PSMA7, Proteasome subunit alpha type-7 in Homo sapiens (entries 1 to 249 of 1248)

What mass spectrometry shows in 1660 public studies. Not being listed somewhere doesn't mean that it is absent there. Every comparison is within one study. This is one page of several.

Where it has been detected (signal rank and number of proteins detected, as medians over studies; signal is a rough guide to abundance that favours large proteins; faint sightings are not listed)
- IMR-90 cells [no. 120 of 7500 (1 study)]
- OV81.2 cells [no. 120 of 7200 (1 study)]
- brain organoids (Homo sapiens with Oropouche virus) [no. 110 of 5200 (1 study)]
- KM12SM cells [no. 150 of 6700 (1 study)]
- 1321N1 cells [no. 200 of 11000 (1 study)]
- KM12C cells [no. 170 of 6800 (1 study)]
- SCaBER cells [no. 160 of 5400 (1 study)]
- Mast97 cells [no. 200 of 8700 (1 study)]
- LS1034 cells [no. 200 of 7900 (1 study)]
- CD4+ CAR-T cells [no. 160 of 5100 (1 study)]
- COR-L24 cells [no. 220 of 8500 (1 study)]
- MAST109 cells [no. 220 of 8700 (1 study)]
- bone marrow stromal stem cells [no. 140 of 3700 (1 study)]
- DU145 cells [no. 200 of 6200 (2 studies, 180 to 210)]
- SW1463 cells [no. 230 of 8600 (1 study)]
- KCNR cells [no. 240 of 8700 (1 study)]
- SCC61 cells [no. 150 of 3300 (1 study)]
- CD8+ CAR-T cells [no. 210 of 6400 (1 study)]
- HEK293 Flp-In cells [no. 240 of 8400 (1 study)]
- gingival fibroblasts (Homo sapiens with Human alphaherpesvirus 1) [no. 190 of 5200 (1 study)]
- stratum corneum [no. 110 of 1800 (2 studies, 67 to 160)]
- LP-1 cells [no. 240 of 8100 (1 study)]
- cultured cancer cells [no. 240 of 8300 (1 study)]
- MD55A3 cells [no. 240 of 7700 (1 study)]
- SK-MEL-2 cells [no. 220 of 6600 (1 study)]
- MFM223 and MDA-MB-231 cells [no. 230 of 6900 (1 study)]
- mobilized peripheral blood CD34+ cells [no. 250 of 8300 (1 study)]
- leukemic stem/progenitor cells [no. 250 of 7800 (1 study)]
- DAOY cells [no. 220 of 5900 (2 studies, 120 to 310)]
- PNT1A cells [no. 210 of 5300 (1 study)]
- cholangiocytes [no. 250 of 7500 (1 study)]
- A1847 cells [no. 190 of 4400 (1 study)]
- pancreatic ductal adenocarcinoma xenograft (Homo sapiens with Mus musculus) [no. 160 of 2800 (1 study)]
- pancreatic cancer cells [no. 240 of 6300 (3 studies, 230 to 960)]
- LS180 cells [no. 320 of 11000 (1 study)]
- Ramos cells [no. 200 of 4500 (5 studies, 180 to 300)]
- HCC1937 cells [no. 190 of 4100 (1 study)]
- Flp-In 293 cells [no. 270 of 7700 (1 study)]
- K029A cells [no. 250 of 6600 (1 study)]
- lymphoma cell lines [no. 300 of 9100 (1 study)]
- OECM-1 cells [no. 260 of 6700 (1 study)]
- LN-229 cells [no. 170 of 2900 (1 study)]
- GAMG cells [no. 260 of 7000 (2 studies)]
- brain endothelial cells [no. 290 of 8500 (1 study)]
- sweat [no. 96 of 920 (2 studies, 92 to 100)]
- T cells [no. 200 of 3700 (7 studies, 140 to 340)]
- MDA-MB-415 cells [no. 200 of 4000 (1 study)]
- BT40 cells [no. 220 of 4600 (1 study)]
- differentiated neurons [no. 180 of 3200 (1 study)]
- colon goblet cells [no. 270 of 6800 (1 study)]
- NT2-D1 cells [no. 230 of 4800 (1 study)]
- neuroepithelial stem cells [no. 190 of 3200 (1 study)]
- LS174T cells [no. 230 of 4700 (2 studies)]
- cardiac endothelial cells [no. 310 of 8400 (1 study)]
- iPSC-derived dopaminergic neurons [no. 320 of 8800 (1 study)]
- A2780 cells [no. 290 of 7300 (3 studies, 270 to 380)]
- lung endothelial cells [no. 320 of 8500 (1 study)]
- skin organoid epidermis [no. 290 of 7100 (1 study)]
- PC-3 cells [no. 260 of 5800 (10 studies, middle half 260 to 340)]
- QBI-293 cells [no. 290 of 7000 (1 study)]
- OPM-2 cells [no. 310 of 8100 (1 study)]
- patient-derived tumoroids [no. 280 of 6600 (1 study)]
- A549 cells (Homo sapiens with Influenza B virus) [no. 250 of 5300 (1 study)]
- kidney endothelial cells [no. 320 of 8500 (1 study)]
- SKOV3-IP1 cells [no. 280 of 6300 (1 study)]
- ChiPS4 cells [no. 220 of 3900 (1 study)]
- liver endothelial cells [no. 320 of 8400 (1 study)]
- JHOC-5 cells [no. 300 of 6900 (2 studies, 270 to 320)]
- liver metastasis [no. 300 of 7000 (1 study)]
- microglia [no. 310 of 7200 (1 study)]
- LX-2 cells [no. 310 of 7300 (2 studies, 160 to 460)]
- Jurkat cells [no. 280 of 5600 (17 studies, middle half 240 to 350)]
- memory T cells [no. 270 of 5500 (1 study)]
- hepatic progenitor cells [no. 210 of 3400 (1 study)]
- jejunal mucosa [no. 300 of 6400 (1 study)]
- HAP1 cells [no. 310 of 7000 (10 studies, middle half 240 to 610)]
- ventricular zone [no. 190 of 2600 (1 study)]
- KYSE-270 cells [no. 340 of 8300 (1 study)]
- SW480 cells [no. 300 of 6700 (8 studies, middle half 200 to 560)]
- iPSC-derived neurons [no. 310 of 6800 (6 studies, 220 to 460)]
- intrahepatic cholangiocarcinoma cell lines [no. 190 of 2700 (1 study)]
- IGROV1 cells [no. 270 of 5200 (1 study)]
- HGEK-16 gingival keratinocytes (Homo sapiens with Aggregatibacter actinomycetemcomitans) [no. 220 of 3300 (1 study)]
- A375R cells [no. 280 of 5600 (1 study)]
- A549 cells (Homo sapiens with Influenza A virus) [no. 320 of 7100 (4 studies, 230 to 670)]
- SNU-387 cells [no. 300 of 6300 (2 studies, 220 to 390)]
- jejunal enteroids [no. 310 of 6700 (1 study)]
- AGS cells [no. 280 of 5300 (3 studies, 240 to 420)]
- telencephalic organoids [no. 300 of 5900 (1 study)]
- iPSC-derived retinal pigment epithelium [no. 340 of 7600 (1 study)]
- cortical plate [no. 200 of 2600 (1 study)]
- SEM cells [no. 350 of 8100 (1 study)]
- HT-1080 cells [no. 280 of 5000 (5 studies, 210 to 620)]
- SU.86.86 cells [no. 350 of 7900 (1 study)]
- liver sinusoidal endothelial cells [no. 320 of 6800 (1 study)]
- SW48 cells [no. 230 of 3400 (1 study)]
- chronic lymphocytic leukemia cells [no. 240 of 3800 (3 studies, 230 to 1100)]
- blood outgrowth endothelial cells [no. 360 of 8300 (1 study)]
- intermediate monocytes [no. 250 of 4100 (1 study)]
- mammary epithelial and breast cancer cell lines [no. 260 of 4300 (1 study)]
- aortic endothelial cells [no. 310 of 6100 (2 studies, 290 to 340)]
- HUVEC-CS cells [no. 310 of 5900 (1 study)]
- SD-1 cells [no. 300 of 5700 (1 study)]
- mural thrombus [no. 170 of 1700 (1 study)]
- BT-20 cells [no. 320 of 6000 (2 studies, 220 to 420)]
- H4 neuroglioma cells [no. 240 of 3500 (1 study)]
- neurons [no. 310 of 5800 (1 study)]
- NCH82 cells [no. 210 of 2600 (1 study)]
- SNU-423 cells [no. 330 of 6600 (1 study)]
- NCI-H2030 cells [no. 310 of 5600 (2 studies, 240 to 380)]
- 293T cells (Homo sapiens with Severe acute respiratory syndrome coronavirus 2) [no. 360 of 7600 (1 study)]
- choroid plexus organoids [no. 330 of 6300 (1 study)]
- CD34+ hematopoietic stem/progenitor cells [no. 340 of 7000 (1 study)]
- pheochromocytoma cells [no. 250 of 3600 (1 study)]
- H1299 cells [no. 350 of 7300 (3 studies, 190 to 370)]
- K562 cells [no. 320 of 6100 (21 studies, middle half 270 to 520)]
- double-positive cells [no. 320 of 5800 (1 study)]
- SW620 cells [no. 300 of 5000 (6 studies, 160 to 470)]
- 3D bone model [no. 240 of 3300 (1 study)]
- dermal lymphatic endothelial cells [no. 280 of 4600 (1 study)]
- ES-2 cells [no. 290 of 4800 (1 study)]
- lymph node perfusate [no. 160 of 1500 (1 study)]
- A375 cells [no. 320 of 5800 (15 studies, middle half 280 to 490)]
- articular chondrocytes [no. 360 of 7200 (1 study)]
- PSN1 cells [no. 400 of 8900 (1 study)]
- KG-1a cells [no. 330 of 6000 (1 study)]
- NIH:OVCAR-3 cells [no. 300 of 4900 (1 study)]
- MIA PaCa-2 cells [no. 310 of 5200 (12 studies, middle half 240 to 400)]
- HaCaT cells (Homo sapiens with Human alphaherpesvirus 1) [no. 330 of 5800 (1 study)]
- A431 cells [no. 340 of 6200 (4 studies, 220 to 450)]
- Panc-1 cells [no. 320 of 5600 (8 studies, middle half 270 to 410)]
- KURAMOCHI cells [no. 310 of 5100 (1 study)]
- RKO cells [no. 320 of 5600 (8 studies, middle half 300 to 440)]
- JSQ-3 cells [no. 250 of 3300 (1 study)]
- SQ20B cells [no. 250 of 3200 (1 study)]
- aortic smooth muscle cells [no. 320 of 5300 (1 study)]
- OVSAHO cells [no. 310 of 5000 (1 study)]
- HGEK-16 gingival keratinocytes (Homo sapiens with Aggregatibacter aphrophilus with Aggregatibacter actinomycetemcomitans) [no. 250 of 3300 (1 study)]
- A549 cells (Homo sapiens with Severe acute respiratory syndrome coronavirus 2) [no. 280 of 4100 (4 studies, 220 to 330)]
- H4 cells [no. 320 of 5100 (1 study)]
- AC16 cells [no. 360 of 6500 (2 studies, 350 to 360)]
- iPSC-derived cardiomyocyte differentiation culture [no. 290 of 4400 (1 study)]
- OE33 cells [no. 300 of 4600 (2 studies, 200 to 400)]
- EA.hy926 cells [no. 390 of 7900 (2 studies, 310 to 480)]
- A549 cells [no. 350 of 6200 (33 studies, middle half 250 to 490)]
- DLD-1 cells [no. 290 of 4200 (8 studies, middle half 220 to 410)]
- iPSC-derived midbrain progenitor cells [no. 360 of 6700 (1 study)]
- SK-N-BE(2)-C cells [no. 310 of 4700 (1 study)]
- T-REx-293 cells [no. 380 of 7100 (2 studies, 330 to 420)]
- melanoma [no. 380 of 7300 (3 studies, 160 to 580)]
- VCaP cells [no. 360 of 6300 (2 studies, 320 to 400)]
- 22Rv1 cells [no. 320 of 5100 (9 studies, middle half 290 to 470)]
- red blood cells [no. 100 of 520 (8 studies, middle half 95 to 170)]
- RPMI-8226 cells [no. 320 of 4900 (3 studies, 280 to 550)]
- U251 cells [no. 340 of 5400 (3 studies, 170 to 380)]
- HepAD38 cells [no. 300 of 4400 (1 study)]
- induced pluripotent stem cells [no. 380 of 7000 (20 studies, middle half 350 to 550)]
- HMy2.C1R cells [no. 410 of 7700 (1 study)]
- pancreatic duct-like organoids [no. 330 of 5200 (2 studies, 310 to 360)]
- Merkel cell carcinoma xenograft tumor (Homo sapiens with Mus musculus) [no. 480 of 11000 (1 study)]
- cartilage chondrocytes [no. 260 of 3100 (1 study)]
- reticulocytes [no. 160 of 1200 (1 study)]
- HUVEC [no. 360 of 6000 (7 studies, 270 to 890)]
- coronary artery endothelial cells [no. 290 of 3900 (4 studies, 210 to 360)]
- SiHa cells (Homo sapiens with Human papillomavirus type 16) [no. 290 of 3900 (1 study)]
- iPSC-derived midbrain dopaminergic neurons [no. 380 of 6800 (2 studies, 270 to 500)]
- lentoid bodies [no. 440 of 8700 (1 study)]
- transplanted colon organoids [no. 320 of 4700 (1 study)]
- PC-3 and PC-3M cells [no. 240 of 2600 (1 study)]
- CD8+ T cells [no. 230 of 2400 (4 studies, 150 to 400)]
- T47D cells [no. 310 of 4300 (8 studies, middle half 260 to 360)]
- LPS141 cells [no. 390 of 6600 (1 study)]
- glioblastoma cells [no. 340 of 5000 (6 studies, 220 to 1000)]
- WM-266-4 cells [no. 240 of 2500 (1 study)]
- midbrain organoids [no. 320 of 4400 (2 studies, 240 to 400)]
- OCI-AML5 cells [no. 370 of 5900 (1 study)]
- BT12 cells [no. 230 of 2400 (1 study)]
- SH-SY5Y cells [no. 400 of 7100 (15 studies, middle half 340 to 530)]
- SK-OV-3 cells [no. 320 of 4400 (4 studies, 240 to 410)]
- MelJuSo cells [no. 340 of 5000 (2 studies, 320 to 370)]
- GSC456 glioblastoma stem cells [no. 400 of 7000 (1 study)]
- SK-MEL-28 cells [no. 400 of 7000 (2 studies, 350 to 460)]
- Caco-2 cells [no. 320 of 4500 (7 studies, 200 to 1200)]
- colon organoids [no. 280 of 3300 (3 studies, 270 to 470)]
- MKL-1 cells (Homo sapiens with Merkel cell polyomavirus) [no. 300 of 3900 (1 study)]
- WaGa cells (Homo sapiens with Merkel cell polyomavirus) [no. 310 of 4200 (1 study)]
- SK-N-BE(2) cells [no. 390 of 6600 (2 studies, 270 to 520)]
- trophectoderm stem cells [no. 270 of 3000 (1 study)]
- trophectoderm-like cells [no. 450 of 8600 (1 study)]
- jejunal enterocytes [no. 380 of 6200 (1 study)]
- OKF6/TERT1 cells [no. 310 of 4100 (1 study)]
- HepG2 cells [no. 380 of 6000 (20 studies, middle half 350 to 550)]
- HGEK-16 gingival keratinocytes (Homo sapiens with Aggregatibacter aphrophilus) [no. 280 of 3300 (1 study)]
- HEK293 cells [no. 370 of 5700 (50 studies, middle half 310 to 500)]
- MDA-MB-468 cells [no. 390 of 6200 (4 studies, 290 to 860)]
- HGEK-16 gingival keratinocytes [no. 270 of 3100 (1 study)]
- Huh7 cells [no. 410 of 7000 (12 studies, middle half 300 to 550)]
- DKFZ-BT40 cells [no. 370 of 5600 (1 study)]
- dermal microvascular endothelial cells [no. 400 of 6700 (2 studies, 360 to 440)]
- H441 cells [no. 430 of 7600 (3 studies, 400 to 520)]
- WM239A cells [no. 420 of 7200 (1 study)]
- BJ-5ta cells [no. 400 of 6400 (1 study)]
- PL-21 cells [no. 380 of 5700 (1 study)]
- keratinocytes [no. 310 of 4000 (5 studies, 260 to 520)]
- A549-ACE2 cells (Homo sapiens with Severe acute respiratory syndrome-related coronavirus) [no. 380 of 5700 (1 study)]
- CHLA-266 cells [no. 260 of 2700 (1 study)]
- anterior lens capsule [no. 370 of 5500 (1 study)]
- skin-derived mast cells [no. 320 of 4100 (1 study)]
- HEL cells [no. 370 of 5500 (1 study)]
- colon cancer cells [no. 390 of 6100 (1 study)]
- ERα-CALUX cells [no. 340 of 4700 (1 study)]
- 293T cells [no. 370 of 5400 (2 studies, 360 to 370)]
- OMM2.5 cells [no. 290 of 3400 (1 study)]
- IMR-32 cells [no. 280 of 3200 (1 study)]
- 2-cell embryo [no. 390 of 6100 (1 study)]
- ARPE-19 cells [no. 410 of 6600 (2 studies, 350 to 480)]
- naive T cells [no. 370 of 5400 (1 study)]
- Caco-2 cells (Homo sapiens with Severe acute respiratory syndrome coronavirus 2) [no. 360 of 5100 (4 studies, 250 to 500)]
- neural progenitor cells [no. 320 of 4000 (6 studies, 210 to 540)]
- tumor pericytes [no. 380 of 5600 (1 study)]
- bladder cancer cell lines [no. 360 of 4900 (1 study)]
- SIG-M5 cells [no. 390 of 5800 (1 study)]
- gingival epithelial cells [no. 170 of 1100 (1 study)]
- U1 cells (Homo sapiens with Human immunodeficiency virus 1) [no. 410 of 6400 (1 study)]
- LNCaP cells [no. 360 of 5000 (8 studies, middle half 270 to 580)]
- 786-O cells [no. 170 of 1100 (2 studies, 67 to 270)]
- H460 cells [no. 360 of 4800 (2 studies, 170 to 540)]
- pericytes [no. 420 of 6500 (1 study)]
- U2OS cells [no. 370 of 5200 (18 studies, middle half 310 to 560)]
- upper respiratory tract swabs (Homo sapiens with Severe acute respiratory syndrome coronavirus 2) [no. 180 of 1200 (1 study)]
- pancreatic tumor [no. 470 of 8200 (2 studies, 390 to 550)]
- TT cells [no. 470 of 8100 (1 study)]
- kidney tubular epithelial cells [no. 500 of 9200 (1 study)]
- HBEC3-KT cells [no. 350 of 4600 (1 study)]
- NB4 cells [no. 370 of 4900 (2 studies, 290 to 440)]
- THP-1 cells [no. 370 of 5000 (16 studies, middle half 280 to 590)]
- LM3 cells [no. 380 of 5300 (1 study)]
- brain microvascular endothelial cells [no. 370 of 4900 (5 studies, 320 to 510)]
- KMS-34 cells [no. 360 of 4700 (1 study)]
- HMEC-1 cells [no. 300 of 3300 (1 study)]
- A549-ACE2 cells [no. 400 of 5700 (3 studies, 390 to 750)]
- THP-1 macrophages [no. 360 of 4800 (11 studies, middle half 310 to 450)]
- MDA-MB-231 cells [no. 360 of 4500 (37 studies, middle half 260 to 450)]
- MCF7 cells [no. 350 of 4200 (36 studies, middle half 270 to 450)]
- MM6 cells [no. 410 of 5900 (1 study)]
- N/TERT keratinocytes [no. 360 of 4700 (1 study)]
- hTERT RPE-1 cells [no. 450 of 7100 (3 studies, 380 to 1000)]
- HCT116 cells [no. 400 of 5400 (31 studies, middle half 270 to 480)]
- EGI-1 cells [no. 410 of 5800 (1 study)]